## Cupriavidus necator H16_B2423 (Periplasmic solute binding protein)

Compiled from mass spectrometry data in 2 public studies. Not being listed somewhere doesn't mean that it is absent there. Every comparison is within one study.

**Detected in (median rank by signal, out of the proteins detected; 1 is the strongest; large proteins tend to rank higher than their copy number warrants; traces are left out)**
• cultured cells; #79 of 4100 (1 study)

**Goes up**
• 5% CO2 vs 0.05% CO2, in Cupriavidus necator H16 strain 2071 autotrophic cultures: quantified only in 2071 5% CO2 (n=3)

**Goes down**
• dilution rate 0.25 per h vs 0.05 per h, both fructose-limited, in Cupriavidus necator H16 cells from substrate-limited chemostats: 35x (n=4)